**Phosphoglucomutase (pgm) in Pseudomonas putida [Q88GY7]**

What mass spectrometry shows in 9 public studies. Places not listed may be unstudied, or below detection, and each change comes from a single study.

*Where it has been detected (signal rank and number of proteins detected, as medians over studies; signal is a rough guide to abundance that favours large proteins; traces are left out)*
cultured cells; rank 450 of 2100 (8 studies, middle half 350 to 520)

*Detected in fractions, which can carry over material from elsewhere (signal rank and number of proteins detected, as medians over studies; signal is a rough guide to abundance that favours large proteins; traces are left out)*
cultured cells, membranes; rank 280 of 2400 (1 study)

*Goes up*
CRISPRi PP_0368+PP_0528+PP_0812 vs control strain, in Pseudomonas putida KT2440 CRISPRi strains engineered for isoprenol production: 1.6× (n=3)
CRISPRi PP_0814+PP_0815+PP_1506 vs control strain, in Pseudomonas putida KT2440 CRISPRi strains engineered for isoprenol production: 2.4× (n=3)